## Rattus norvegicus Cfap97, Cilia- and flagella-associated protein 97

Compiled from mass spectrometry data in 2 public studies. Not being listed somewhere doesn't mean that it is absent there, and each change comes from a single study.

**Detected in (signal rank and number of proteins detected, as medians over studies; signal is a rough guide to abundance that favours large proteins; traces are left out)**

- spleen: rank 620 of 2600 (1 study)
- lung: rank 760 of 2700 (1 study)
- testis: rank 1800 of 2900 (1 study)
- spermatocytes: rank 2600 of 4300 (1 study)
- spermatids: rank 2700 of 4200 (1 study)

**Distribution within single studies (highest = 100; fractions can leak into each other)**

- spleen 100, lung 85, testis 15

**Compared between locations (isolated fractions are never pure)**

- Rattus norvegicus | kidney vs lung | 2x lower (n=8, technical repeats)